**Rhodotorula toruloides RHTO_00496 (RIO kinase 2)**

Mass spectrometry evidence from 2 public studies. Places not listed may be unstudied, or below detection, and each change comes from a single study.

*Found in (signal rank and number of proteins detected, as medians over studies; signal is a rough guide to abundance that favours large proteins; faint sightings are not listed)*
- cultured cells — no. 1700 of 2800 (1 study)

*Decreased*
- Rhodotorula toruloides cells grown on xylose in batch bioreactors; 120 h stationary phase vs 48 h exponential phase: 2x (n=3)
- Rhodotorula toruloides cells grown on xylose in batch bioreactors; 168 h late stationary phase vs 48 h exponential phase: 1.9x (n=3)